Zea mays LOC100285725 – ABA-responsive protein

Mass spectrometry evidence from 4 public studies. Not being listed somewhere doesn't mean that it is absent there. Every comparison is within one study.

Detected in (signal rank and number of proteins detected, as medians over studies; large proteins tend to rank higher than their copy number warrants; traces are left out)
- root  #890 of 2200 (1 study)
- leaf  #1200 of 1700 (1 study)

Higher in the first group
- RuBisCO-depleted leaf extracts of maize inbred B73 | drought (10 days) vs well-watered, in inbred B73 | 350x (n=3)
- leaves of popcorn maize seedlings of the osmotic-tolerant inbred line 1824-2 | PEG osmotic stress vs control in tolerant line | 2x (n=3)
- leaves of popcorn maize seedlings of the osmotic-sensitive inbred line 1877-3 | PEG osmotic stress vs control in sensitive line | 4.6x (n=3)